Gasdermin E (Gsdme), Rattus norvegicus

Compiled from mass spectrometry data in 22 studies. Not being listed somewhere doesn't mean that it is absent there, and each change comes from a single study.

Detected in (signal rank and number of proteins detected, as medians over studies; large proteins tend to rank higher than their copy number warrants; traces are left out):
cerebellum molecular layer  rank 1900 of 5100 (1 study)
INS-1E cells  rank 2900 of 10000 (1 study)
brain  rank 1900 of 3900 (3 studies, 1500 to 3200)
cerebellar white matter  rank 2200 of 4900 (1 study)
kidney  rank 2700 of 7300 (3 studies, 1800 to 3100)
neurointermediate lobe of pituitary  rank 3200 of 7400 (2 studies, 1700 to 4800)
spinal cord  rank 3200 of 6700 (2 studies, 2400 to 4100)
medial amygdala  rank 2800 of 4500 (1 study)
frontal cortex  rank 3200 of 5800 (2 studies, 3100 to 3300)
hippocampus  rank 3500 of 5600 (5 studies, 1500 to 3900)
medial prefrontal cortex  rank 3100 of 4500 (1 study)
trigeminal ganglion  rank 3300 of 4800 (1 study)
kidney tubules  rank 4000 of 5900 (1 study)

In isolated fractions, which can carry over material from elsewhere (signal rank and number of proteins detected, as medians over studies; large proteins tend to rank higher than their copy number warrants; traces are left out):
INS-1E cells, cytoplasm  rank 1500 of 6800 (1 study)

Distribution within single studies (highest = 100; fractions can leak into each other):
fractions of INS-1E cells: cytoplasm 100, whole 38, nucleus 6, membranes 4

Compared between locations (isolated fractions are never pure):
cytoplasm vs total lysate [Rattus norvegicus INS-1E cells]: 2.1-fold higher (n=3)
membrane fraction vs total lysate [Rattus norvegicus INS-1E cells]: 13-fold lower (n=3)
nucleus vs total lysate [Rattus norvegicus INS-1E cells]: 6.5-fold lower (n=3)
lung vs kidney [Rattus norvegicus]: quantified only in kidney (n=4)
testis vs kidney [Rattus norvegicus]: 12-fold lower (n=4)